# Xenopus tropicalis tpm4 – tropomyosin alpha-4 chain isoform X4

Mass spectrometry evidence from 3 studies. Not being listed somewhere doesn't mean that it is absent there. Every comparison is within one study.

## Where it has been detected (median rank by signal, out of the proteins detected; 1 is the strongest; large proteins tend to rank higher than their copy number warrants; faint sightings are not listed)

* stratum corneum  no. 30 of 290 (1 study)
* toe tip with claw  no. 560 of 2100 (1 study)
* toe tip  no. 590 of 2300 (1 study)
* back skin  no. 610 of 2100 (1 study)
* embryo  no. 940 of 1900 (1 study)